**cobT1, Nicotinate-nucleotide--dimethylbenzimidazole phosphoribosyltransferase, Rhizobium favelukesii**

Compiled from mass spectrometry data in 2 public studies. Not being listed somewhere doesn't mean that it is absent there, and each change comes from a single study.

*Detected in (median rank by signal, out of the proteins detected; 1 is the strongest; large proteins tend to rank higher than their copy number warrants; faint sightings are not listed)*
• cultured cells  no. 850 of 3300 (1 study)

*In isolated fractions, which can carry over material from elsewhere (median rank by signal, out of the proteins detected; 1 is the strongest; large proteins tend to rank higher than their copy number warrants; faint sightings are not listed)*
• cultured cells, membranes  no. 340 of 2800 (1 study)
• cultured cells, cytosol  no. 470 of 1800 (1 study)